## Proteome of human LNCaP prostate cancer cells (DMSO vehicle) (rows 1–420 of 8832)

LNCaP is an androgen-responsive prostate adenocarcinoma line that depends on the androgen receptor and its pioneer factor FOXA1. The cells were treated with the DMSO vehicle for 48 hours as a control for a compound aimed at FOXA1/FOXA2. Whole-cell lysates were analysed by data-independent acquisition mass spectrometry.

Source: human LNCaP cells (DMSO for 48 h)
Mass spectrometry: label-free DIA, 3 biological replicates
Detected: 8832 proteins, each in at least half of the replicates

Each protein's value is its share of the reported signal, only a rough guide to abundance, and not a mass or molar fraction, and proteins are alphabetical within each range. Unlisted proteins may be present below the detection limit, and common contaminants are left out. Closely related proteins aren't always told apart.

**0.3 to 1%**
HSPD1 (60 kDa heat shock protein, mitochondrial)
PGAM1 (Phosphoglycerate mutase 1)
PPIA (Peptidyl-prolyl cis-trans isomerase A)
PRDX6 (Peroxiredoxin-6)
RPS27A (Ubiquitin-ribosomal protein eS31 fusion protein)
SELENBP1 (Methanethiol oxidase)
TUBA1C (Tubulin alpha-1C chain)
YWHAE (14-3-3 protein epsilon)

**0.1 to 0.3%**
AARS1 (Alanine--tRNA ligase, cytoplasmic)
ACAT1 (Acetyl-CoA acetyltransferase, mitochondrial)
ACTB (Actin, cytoplasmic 1)
ACTN4 (Alpha-actinin-4)
AHCY (Adenosylhomocysteinase)
AIMP2 (Aminoacyl tRNA synthase complex-interacting multifunctional protein 2)
AKR1A1 (Aldo-keto reductase family 1 member A1)
ALDOA (Fructose-bisphosphate aldolase A)
ANXA5 (Annexin A5)
AP1M2 (AP-1 complex subunit mu-2)
APEX1 (DNA repair nuclease/redox regulator APEX1)
APRT (Adenine phosphoribosyltransferase)
ARG2 (Arginase-2, mitochondrial)
ATIC (Bifunctional purine biosynthesis protein ATIC)
ATP1A1 (Sodium/potassium-transporting ATPase subunit alpha-1)
ATP1B1 (Sodium/potassium-transporting ATPase subunit beta-1)
ATP5F1A (ATP synthase F(1) complex subunit alpha, mitochondrial)
ATP5F1B (ATP synthase F(1) complex subunit beta, mitochondrial)
ATP5MF (ATP synthase F(0) complex subunit f, mitochondrial)
ATP5MG (ATP synthase F(0) complex subunit g, mitochondrial)
ATP5PO (ATP synthase peripheral stalk subunit OSCP, mitochondrial)
CALR (Calreticulin)
CAPZA1 (F-actin-capping protein subunit alpha-1)
CCT7 (T-complex protein 1 subunit eta)
CCT8 (T-complex protein 1 subunit theta)
CFL1 (Cofilin-1)
CKB (Creatine kinase B-type)
CKMT1A (Creatine kinase U-type, mitochondrial)
CLTC (Clathrin heavy chain 1)
CMPK1 (UMP-CMP kinase)
CNDP2 (Cytosolic non-specific dipeptidase)
CPNE3 (Copine-3)
CSE1L (Exportin-2)
DARS1 (Aspartate--tRNA ligase, cytoplasmic)
DDT (D-dopachrome decarboxylase)
DDX39B (Spliceosome RNA helicase DDX39B)
DDX6 (Probable ATP-dependent RNA helicase DDX6)
DHX9 (ATP-dependent RNA helicase A)
DLD (Dihydrolipoyl dehydrogenase, mitochondrial)
ECH1 (Delta(3,5)-Delta(2,4)-dienoyl-CoA isomerase, mitochondrial)
EEF1A1 (Elongation factor 1-alpha 1)
EEF1G (Elongation factor 1-gamma)
EEF2 (Elongation factor 2)
EIF4A1 (Eukaryotic initiation factor 4A-I)
ENO1 (Alpha-enolase)
ERP29 (Endoplasmic reticulum resident protein 29)
ETFA (Electron transfer flavoprotein subunit alpha, mitochondrial)
FASN (Fatty acid synthase)
FAU (Ubiquitin-like FUBI-ribosomal protein eS30 fusion protein)
FOLH1 (Glutamate carboxypeptidase 2)
G6PD (Glucose-6-phosphate 1-dehydrogenase)
GAPDH (Glyceraldehyde-3-phosphate dehydrogenase)
GLO1 (Lactoylglutathione lyase)
GOT2 (Aspartate aminotransferase, mitochondrial)
GPI (Glucose-6-phosphate isomerase)
GSR (Glutathione reductase, mitochondrial)
H1-4 (Histone H1.4)
H1-5 (Histone H1.5)
H2BC12/H2BC4 (Histone H2B type 1-K)
H4C1 (Histone H4)
HADH (Hydroxyacyl-coenzyme A dehydrogenase, mitochondrial)
HNRNPA1 (Heterogeneous nuclear ribonucleoprotein A1)
HNRNPA2B1 (Heterogeneous nuclear ribonucleoproteins A2/B1)
HNRNPD (Heterogeneous nuclear ribonucleoprotein D0)
HNRNPH1 (Heterogeneous nuclear ribonucleoprotein H)
HNRNPM (Heterogeneous nuclear ribonucleoprotein M)
HNRNPU (Heterogeneous nuclear ribonucleoprotein U)
HSP90AB1 (Heat shock protein HSP 90-beta)
HSP90AB4P (Putative heat shock protein HSP 90-beta 4)
HSP90B1 (Endoplasmin)
HSPA1A/HSPA1B (Heat shock 70 kDa protein 1A)
HSPA5 (Endoplasmic reticulum chaperone BiP)
HSPA8 (Heat shock cognate 71 kDa protein)
HSPA9 (Stress-70 protein, mitochondrial)
HSPB1 (Heat shock protein beta-1)
HSPE1 (10 kDa heat shock protein, mitochondrial)
IDH1 (Isocitrate dehydrogenase [NADP] cytoplasmic)
IDH2 (Isocitrate dehydrogenase [NADP], mitochondrial)
ILF3 (Interleukin enhancer-binding factor 3)
KPNB1 (Importin subunit beta-1)
KRT18 (Keratin, type I cytoskeletal 18)
LAP3 (Cytosol aminopeptidase)
LDHA (L-lactate dehydrogenase A chain)
LDHB (L-lactate dehydrogenase B chain)
LRRC59 (Leucine-rich repeat-containing protein 59)
MACROH2A1 (Core histone macro-H2A.1)
MATR3 (Matrin-3)
MDH1 (Malate dehydrogenase, cytoplasmic)
MDH2 (Malate dehydrogenase, mitochondrial)
MGST2 (Microsomal glutathione S-transferase 2)
MT-CO2 (Cytochrome c oxidase subunit 2)
MYH9 (Myosin-9)
MYL6 (Myosin light polypeptide 6)
NAP1L1 (Nucleosome assembly protein 1-like 1)
NARS1 (Asparagine--tRNA ligase, cytoplasmic)
NDUFA13 (NADH dehydrogenase [ubiquinone] 1 alpha subcomplex subunit 13)
NME1 (Nucleoside diphosphate kinase A)
NME2 (Nucleoside diphosphate kinase B)
NOLC1 (Nucleolar and coiled-body phosphoprotein 1)
NQO1 (NAD(P)H dehydrogenase [quinone] 1)
P4HB (Protein disulfide-isomerase)
PA2G4 (Proliferation-associated protein 2G4)
PABPC1 (Polyadenylate-binding protein 1)
PAICS (Bifunctional phosphoribosylaminoimidazole carboxylase/phosphoribosylaminoimidazole succinocarboxamide synthetase)
PARK7 (Parkinson disease protein 7)
PARP1 (Poly [ADP-ribose] polymerase 1)
PCBP1 (Poly(rC)-binding protein 1)
PCBP2 (Poly(rC)-binding protein 2)
PDIA3 (Protein disulfide-isomerase A3)
PFN1 (Profilin-1)
PGK1 (Phosphoglycerate kinase 1)
PHB2 (Prohibitin-2)
PHGDH (D-3-phosphoglycerate dehydrogenase)
PKM (Pyruvate kinase PKM)
PPA2 (Inorganic pyrophosphatase 2, mitochondrial)
PPIB (Peptidyl-prolyl cis-trans isomerase B)
PPP2R1A (Serine/threonine-protein phosphatase 2A 65 kDa regulatory subunit A alpha isoform)
PRDX1 (Peroxiredoxin-1)
PRDX2 (Peroxiredoxin-2)
PRDX3 (Thioredoxin-dependent peroxide reductase, mitochondrial)
PRDX5 (Peroxiredoxin-5, mitochondrial)
PRPF19 (Pre-mRNA-processing factor 19)
PSAP (Prosaposin)
PSAT1 (Phosphoserine aminotransferase)
RAB1B (Ras-related protein Rab-1B)
RACK1 (Small ribosomal subunit protein RACK1)
RAN (GTP-binding nuclear protein Ran)
RCC1 (Regulator of chromosome condensation)
RDX (Radixin)
RPL11 (Large ribosomal subunit protein uL5)
RPL12 (Large ribosomal subunit protein uL11)
RPL13 (Large ribosomal subunit protein eL13)
RPL14 (Large ribosomal subunit protein eL14)
RPL15 (Large ribosomal subunit protein eL15)
RPL18 (Large ribosomal subunit protein eL18)
RPL18A (Large ribosomal subunit protein eL20)
RPL23A (Large ribosomal subunit protein uL23)
RPL24 (Large ribosomal subunit protein eL24)
RPL27 (Large ribosomal subunit protein eL27)
RPL27A (Large ribosomal subunit protein uL15)
RPL29 (Large ribosomal subunit protein eL29)
RPL30 (Large ribosomal subunit protein eL30)
RPL31 (Large ribosomal subunit protein eL31)
RPL4 (Large ribosomal subunit protein uL4)
RPL6 (Large ribosomal subunit protein eL6)
RPL7 (Large ribosomal subunit protein uL30)
RPL7A (Large ribosomal subunit protein eL8)
RPLP0 (Large ribosomal subunit protein uL10)
RPLP1 (Large ribosomal subunit protein P1)
RPLP2 (Large ribosomal subunit protein P2)
RPS10 (Small ribosomal subunit protein eS10)
RPS11 (Small ribosomal subunit protein uS17)
RPS12 (Small ribosomal subunit protein eS12)
RPS13 (Small ribosomal subunit protein uS15)
RPS14 (Small ribosomal subunit protein uS11)
RPS15A (Small ribosomal subunit protein uS8)
RPS16 (Small ribosomal subunit protein uS9)
RPS18 (Small ribosomal subunit protein uS13)
RPS19 (Small ribosomal subunit protein eS19)
RPS21 (Small ribosomal subunit protein eS21)
RPS23 (Small ribosomal subunit protein uS12)
RPS25 (Small ribosomal subunit protein eS25)
RPS3 (Small ribosomal subunit protein uS3)
RPS3A (Small ribosomal subunit protein eS1)
RPS4X (Small ribosomal subunit protein eS4, X isoform)
RPS5 (Small ribosomal subunit protein uS7)
RPS6 (Small ribosomal subunit protein eS6)
RPS7 (Small ribosomal subunit protein eS7)
RPS8 (Small ribosomal subunit protein eS8)
RPS9 (Small ribosomal subunit protein uS4)
RPSA (Small ribosomal subunit protein uS2)
SERPINB6 (Serpin B6)
SFPQ (Splicing factor, proline- and glutamine-rich)
SLC25A3 (Solute carrier family 25 member 3)
SLC25A5 (ADP/ATP translocase 2)
SND1 (Staphylococcal nuclease domain-containing protein 1)
SNRPD3 (Small nuclear ribonucleoprotein Sm D3)
SNRPE (Small nuclear ribonucleoprotein E)
SORD (Sorbitol dehydrogenase)
SRM (Spermidine synthase)
STIP1 (Stress-induced-phosphoprotein 1)
STOML2 (Stomatin-like protein 2, mitochondrial)
STRBP (Spermatid perinuclear RNA-binding protein)
SUB1 (Activated RNA polymerase II transcriptional coactivator p15)
SYNCRIP (Heterogeneous nuclear ribonucleoprotein Q)
TCP1 (T-complex protein 1 subunit alpha)
TKT (Transketolase)
TPI1 (Triosephosphate isomerase)
TUBA4A (Tubulin alpha-4A chain)
TUBB (Tubulin beta chain)
TUBB4B (Tubulin beta-4B chain)
TUFM (Elongation factor Tu, mitochondrial)
TXN (Thioredoxin)
U2AF2 (Splicing factor U2AF 65 kDa subunit)
UBE2V2 (Ubiquitin-conjugating enzyme E2 variant 2)
VCP (Transitional endoplasmic reticulum ATPase)
XRCC5 (X-ray repair cross-complementing protein 5)
YWHAB (14-3-3 protein beta/alpha)
YWHAZ (14-3-3 protein zeta/delta)

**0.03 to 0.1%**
ACADVL (Very long-chain specific acyl-CoA dehydrogenase, mitochondrial)
ACLY (ATP-citrate synthase)
ACSL1 (Long-chain-fatty-acid--CoA ligase 1)
ACY1 (Aminoacylase-1)
AK1 (Adenylate kinase isoenzyme 1)
AK2 (Adenylate kinase 2, mitochondrial)
AK4 (Adenylate kinase 4, mitochondrial)
ALDH1B1 (Aldehyde dehydrogenase X, mitochondrial)
ALDH6A1 (Methylmalonate-semialdehyde/malonate-semialdehyde dehydrogenase [acylating], mitochondrial)
ALDH9A1 (4-trimethylaminobutyraldehyde dehydrogenase)
ANP32A (Acidic leucine-rich nuclear phosphoprotein 32 family member A)
AP1G1 (AP-1 complex subunit gamma-1)
ARF1 (ADP-ribosylation factor 1)
ARHGDIA (Rho GDP-dissociation inhibitor 1)
ARL3 (ADP-ribosylation factor-like protein 3)
ARPC4 (Actin-related protein 2/3 complex subunit 4)
ASNS (Asparagine synthetase [glutamine-hydrolyzing])
ATP5PB (ATP synthase peripheral stalk subunit b, mitochondrial)
ATP5PD (ATP synthase peripheral stalk subunit d, mitochondrial)
BLMH (Bleomycin hydrolase)
BLVRA (Biliverdin reductase A)
CALM1/CALM2/CALM3 (Calmodulin-1)
CAND1 (Cullin-associated NEDD8-dissociated protein 1)
CANX (Calnexin)
CCT2 (T-complex protein 1 subunit beta)
CCT3 (T-complex protein 1 subunit gamma)
CCT4 (T-complex protein 1 subunit delta)
CCT5 (T-complex protein 1 subunit epsilon)
CCT6A (T-complex protein 1 subunit zeta)
CLIC1 (Chloride intracellular channel protein 1)
CMBL (Carboxymethylenebutenolidase homolog)
COMT (Catechol O-methyltransferase)
COPA (Coatomer subunit alpha)
COX4I1 (Cytochrome c oxidase subunit 4 isoform 1, mitochondrial)
CS (Citrate synthase, mitochondrial)
CSTB (Cystatin-B)
CUTA (Protein CutA)
DBI (Acyl-CoA-binding protein)
DDX18 (ATP-dependent RNA helicase DDX18)
DDX21 (Nucleolar RNA helicase 2)
DDX3X (ATP-dependent RNA helicase DDX3X)
DDX5 (Probable ATP-dependent RNA helicase DDX5)
DLAT (Dihydrolipoyllysine-residue acetyltransferase component of pyruvate dehydrogenase complex, mitochondrial)
DLST (Dihydrolipoyllysine-residue succinyltransferase component of 2-oxoglutarate dehydrogenase complex, mitochondrial)
DUT (Deoxyuridine 5'-triphosphate nucleotidohydrolase, mitochondrial)
DYNC1H1 (Cytoplasmic dynein 1 heavy chain 1)
ECI1 (Enoyl-CoA delta isomerase 1, mitochondrial)
EEF1D (Elongation factor 1-delta)
EIF5 (Eukaryotic translation initiation factor 5)
EPHX1 (Epoxide hydrolase 1)
EPRS1 (Bifunctional glutamate/proline--tRNA ligase)
ERGIC1 (Endoplasmic reticulum-Golgi intermediate compartment protein 1)
ESD (S-formylglutathione hydrolase)
ETFB (Electron transfer flavoprotein subunit beta)
FAH (Fumarylacetoacetase)
FARSB (Phenylalanine--tRNA ligase beta subunit)
FKBP10 (Peptidyl-prolyl cis-trans isomerase FKBP10)
FKBP4 (Peptidyl-prolyl cis-trans isomerase FKBP4)
FLNB (Filamin-B)
FUBP1 (Far upstream element-binding protein 1)
GAMT (Guanidinoacetate N-methyltransferase)
GARS1 (Glycine--tRNA ligase)
GCN1 (Stalled ribosome sensor GCN1)
GDI2 (Rab GDP dissociation inhibitor beta)
GET3 (ATPase GET3)
GGCT (Gamma-glutamylcyclotransferase)
GLRX3 (Glutaredoxin-3)
GOT1 (Aspartate aminotransferase, cytoplasmic)
GSTM3 (Glutathione S-transferase Mu 3)
H2AC21 (Histone H2A type 2-B)
H2AC4/H2AC25/H2AC6 (Histone H2A type 1-B/E)
H3-7 (Histone H3-7)
HADHA (Trifunctional enzyme subunit alpha, mitochondrial)
HADHB (Trifunctional enzyme subunit beta, mitochondrial)
HDAC2 (Histone deacetylase 2)
HMGB1 (High mobility group protein B1)
HNRNPA3 (Heterogeneous nuclear ribonucleoprotein A3)
HNRNPC (Heterogeneous nuclear ribonucleoproteins C1/C2)
HNRNPH2 (Heterogeneous nuclear ribonucleoprotein H2)
HNRNPK (Heterogeneous nuclear ribonucleoprotein K)
HNRNPL (Heterogeneous nuclear ribonucleoprotein L)
HNRNPR (Heterogeneous nuclear ribonucleoprotein R)
HNRNPUL2 (Heterogeneous nuclear ribonucleoprotein U-like protein 2)
HSD17B10 (3-hydroxyacyl-CoA dehydrogenase type-2)
HSP90AA1 (Heat shock protein HSP 90-alpha)
HSPA4 (Heat shock 70 kDa protein 4)
HSPA6 (Heat shock 70 kDa protein 6)
HYOU1 (Hypoxia up-regulated protein 1)
IARS1 (Isoleucine--tRNA ligase, cytoplasmic)
ILF2 (Interleukin enhancer-binding factor 2)
IMPDH2 (Inosine-5'-monophosphate dehydrogenase 2)
IPO4 (Importin-4)
IPO5 (Importin-5)
JPT2 (Jupiter microtubule associated homolog 2)
KHDRBS1 (KH domain-containing, RNA-binding, signal transduction-associated protein 1)
KHSRP (Far upstream element-binding protein 2)
KPNA2 (Importin subunit alpha-1)
KRT8 (Keratin, type II cytoskeletal 8)
LAMP2 (Lysosome-associated membrane glycoprotein 2)
LARS1 (Leucine--tRNA ligase, cytoplasmic)
LMNB1 (Lamin-B1)
LRPPRC (Leucine-rich PPR motif-containing protein, mitochondrial)
MAOA (Amine oxidase [flavin-containing] A)
MARS1 (Methionine--tRNA ligase, cytoplasmic)
MCM2 (DNA replication licensing factor MCM2)
MCM3 (DNA replication licensing factor MCM3)
MCM5 (DNA replication licensing factor MCM5)
MCM7 (DNA replication licensing factor MCM7)
MGST1 (Microsomal glutathione S-transferase 1)
MYBBP1A (Myb-binding protein 1A)
MYO6 (Unconventional myosin-VI)
NAP1L4 (Nucleosome assembly protein 1-like 4)
NCL (Nucleolin)
NDUFA4 (Cytochrome c oxidase subunit NDUFA4)
NDUFA9 (NADH dehydrogenase [ubiquinone] 1 alpha subcomplex subunit 9, mitochondrial)
NDUFAB1 (Acyl carrier protein, mitochondrial)
NDUFV2 (NADH dehydrogenase [ubiquinone] flavoprotein 2, mitochondrial)
NIPSNAP3A (Protein NipSnap homolog 3A)
NOMO2 (BOS complex subunit NOMO2)
NONO (Non-POU domain-containing octamer-binding protein)
NPM1 (Nucleophosmin)
NUDT21 (Cleavage and polyadenylation specificity factor subunit 5)
OLA1 (Obg-like ATPase 1)
PCK2 (Phosphoenolpyruvate carboxykinase [GTP], mitochondrial)
PDHB (Pyruvate dehydrogenase E1 component subunit beta, mitochondrial)
PDIA4 (Protein disulfide-isomerase A4)
PDIA6 (Protein disulfide-isomerase A6)
PEBP1 (Phosphatidylethanolamine-binding protein 1)
PGD (6-phosphogluconate dehydrogenase, decarboxylating)
PGRMC2 (Membrane-associated progesterone receptor component 2)
PHB1 (Prohibitin 1)
PNP (Purine nucleoside phosphorylase)
PPP2CB (Serine/threonine-protein phosphatase 2A catalytic subunit beta isoform)
PPP3CA (Protein phosphatase 3 catalytic subunit alpha)
PRKCSH (Glucosidase 2 subunit beta)
PRKDC (DNA-dependent protein kinase catalytic subunit)
PRMT1 (Protein arginine N-methyltransferase 1)
PRPS1 (Ribose-phosphate pyrophosphokinase 1)
PSMA3 (Proteasome subunit alpha type-3)
PSMA6 (Proteasome subunit alpha type-6)
PSMD2 (26S proteasome non-ATPase regulatory subunit 2)
PSME3 (Proteasome activator complex subunit 3)
PSPH (Phosphoserine phosphatase)
PTBP1 (Polypyrimidine tract-binding protein 1)
PTGES3 (Prostaglandin E synthase 3)
PYCR1 (Pyrroline-5-carboxylate reductase 1, mitochondrial)
RARS1 (Arginine--tRNA ligase, cytoplasmic)
RBBP4 (Histone-binding protein RBBP4)
RBBP7 (Histone-binding protein RBBP7)
RBM3 (RNA-binding protein 3)
RDH11 (Retinol dehydrogenase 11)
RHOA (Transforming protein RhoA)
RNPEP (Aminopeptidase B)
RPA1 (Replication protein A 70 kDa DNA-binding subunit)
RPA3 (Replication protein A 14 kDa subunit)
RPF2 (Ribosome production factor 2 homolog)
RPL10 (Large ribosomal subunit protein uL16)
RPL10A (Large ribosomal subunit protein uL1)
RPL13A (Large ribosomal subunit protein uL13)
RPL17 (Large ribosomal subunit protein uL22)
RPL19 (Large ribosomal subunit protein eL19)
RPL23 (Large ribosomal subunit protein uL14)
RPL3 (Large ribosomal subunit protein uL3)
RPL36 (Large ribosomal subunit protein eL36)
RPL37A (Large ribosomal subunit protein eL43)
RPL5 (Large ribosomal subunit protein uL18)
RPL8 (Large ribosomal subunit protein uL2)
RPL9 (Large ribosomal subunit protein uL6)
RPS2 (Small ribosomal subunit protein uS5)
RPS24 (Small ribosomal subunit protein eS24)
RPS27L (Ribosomal protein eS27-like)
RPS28 (Small ribosomal subunit protein eS28)
RUVBL1 (RuvB-like 1)
SCP2 (Sterol carrier protein 2)
SDHA (Succinate dehydrogenase [ubiquinone] flavoprotein subunit, mitochondrial)
SDHB (Succinate dehydrogenase [ubiquinone] iron-sulfur subunit, mitochondrial)
SEC23B (Protein transport protein Sec23B)
SET (Protein SET)
SF3B2 (Splicing factor 3B subunit 2)
SHMT2 (Serine hydroxymethyltransferase, mitochondrial)
SLC25A11 (Mitochondrial 2-oxoglutarate/malate carrier protein)
SLC25A4 (ADP/ATP translocase 1)
SLIRP (SRA stem-loop-interacting RNA-binding protein, mitochondrial)
SRSF1 (Serine/arginine-rich splicing factor 1)
SRSF6 (Serine/arginine-rich splicing factor 6)
SSB (Lupus La protein)
ST13 (Hsc70-interacting protein)
SURF4 (Surfeit locus protein 4)
TALDO1 (Transaldolase)
TARS1 (Threonine--tRNA ligase 1, cytoplasmic)
TFRC (Transferrin receptor protein 1)
TIMM13 (Mitochondrial import inner membrane translocase subunit Tim13)
TMPO (Lamina-associated polypeptide 2, isoform alpha)
TPT1 (Translationally-controlled tumor protein)
TRAP1 (Heat shock protein 75 kDa, mitochondrial)
TRIM28 (Transcription intermediary factor 1-beta)
TTLL12 (Tubulin--tyrosine ligase-like protein 12)
TXNDC17 (Thioredoxin domain-containing protein 17)
UBA1 (Ubiquitin-like modifier-activating enzyme 1)
UBE2D3 (Ubiquitin-conjugating enzyme E2 D3)
UBE2I (SUMO-conjugating enzyme UBC9)
UBE2N (Ubiquitin-conjugating enzyme E2 N)
UBE2V1 (Ubiquitin-conjugating enzyme E2 variant 1)
UGDH (UDP-glucose 6-dehydrogenase)
UGT2B17 (UDP-glucuronosyltransferase 2B17)
UQCRFS1 (Cytochrome b-c1 complex subunit Rieske, mitochondrial)
VARS1 (Valine--tRNA ligase)
VBP1 (Prefoldin subunit 3)
VDAC1 (Non-selective voltage-gated ion channel VDAC1)
WDR1 (WD repeat-containing protein 1)
XRCC6 (X-ray repair cross-complementing protein 6)
YWHAG (14-3-3 protein gamma)
YWHAQ (14-3-3 protein theta)

Besides glycolytic, ribosomal and chaperone proteins, the most abundant proteins include fatty acid synthase and creatine kinase B. Both are characteristic of androgen-driven prostate cancer cells.